## fecE – Fe(3+) dicitrate transport ATP-binding protein FecE in Escherichia coli

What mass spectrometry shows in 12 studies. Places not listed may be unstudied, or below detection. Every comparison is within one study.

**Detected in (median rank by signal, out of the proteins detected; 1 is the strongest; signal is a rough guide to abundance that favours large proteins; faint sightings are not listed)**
- cultured cells (Escherichia coli with Escherichia virus T7) — rank 1200 of 2700 (1 study)
- cultured cells — rank 1100 of 1900 (7 studies, 750 to 1500)

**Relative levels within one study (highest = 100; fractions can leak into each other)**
- fractions of cultured cells: membrane vesicles, gradient fraction 4 100, membrane vesicles, gradient fraction 5 94, membrane vesicles, gradient fraction 3 78, membranes 75, down to membrane vesicles 44

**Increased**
- 90 min outgrowth vs stationary phase (0 min), in Escherichia coli K-12 cells growing in LB: 16-fold (n=2)
- lon E240K suppressor vs rnpA49 parent, both at 30 C, in Escherichia coli K-12 MG1655 cultures: 1.7-fold (n=2)
- lon E240K suppressor vs rnpA49 parent, both at 40 C, in Escherichia coli K-12 MG1655 cultures: 2.1-fold (n=2)
- 5x rnpA49 amplification vs rnpA49 parent, both at 30 C, in Escherichia coli K-12 MG1655 cultures: 1.4-fold (n=2)
- 5x rnpA49 amplification vs rnpA49 parent, both at 40 C, in Escherichia coli K-12 MG1655 cultures: 2.4-fold (n=2)

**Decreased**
- ssrA deletion vs wild type, mid-log in LB, in Escherichia coli BW25113 cultures: 1.8-fold (n=3)
- CP4-57 prophage deletion vs wild type, both with pMW118 vector, in Escherichia coli BW25113 cultures carrying the pMW118 vector: 1.8-fold (n=3)
- rpoB H526Y mutant vs wild type, in Escherichia coli MG1655 cultures grown to mid-log phase: 1.8-fold (n=3)
- tsp deletion vs wild type, in Escherichia coli K-12 MG1655 cells in late stationary phase LB culture: 2.3-fold (n=3)